C4B63_30g290 Putative mercaptopyruvate sulfurtransferase, Trypanosoma cruzi

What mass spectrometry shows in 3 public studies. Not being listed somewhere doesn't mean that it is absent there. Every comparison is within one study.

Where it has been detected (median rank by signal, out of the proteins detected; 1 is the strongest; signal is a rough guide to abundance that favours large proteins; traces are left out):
• cultured cells (Trypanosoma cruzi with Rattus norvegicus) | #250 of 3100 (1 study)
• cultured cells | #640 of 3200 (1 study)
• trypomastigotes | #750 of 2300 (1 study)

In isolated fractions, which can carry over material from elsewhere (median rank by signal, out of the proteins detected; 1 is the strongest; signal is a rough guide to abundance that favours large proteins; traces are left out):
• cultured cells, soluble fraction | #520 of 2000 (1 study)

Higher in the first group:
• metacyclic trypomastigotes vs epimastigotes — Trypanosoma cruzi Sylvio X10 metacyclic trypomastigotes purified from culture vs Trypanosoma cruzi Sylvio X10 epimastigotes from axenic culture — 1.4× (n=4)
• amastigotes vs epimastigotes — Trypanosoma cruzi Sylvio X10 amastigotes purified from infected H9-C2 cardiomyocyte cultures vs Trypanosoma cruzi Sylvio X10 epimastigotes from axenic culture — 2.5× (n=4)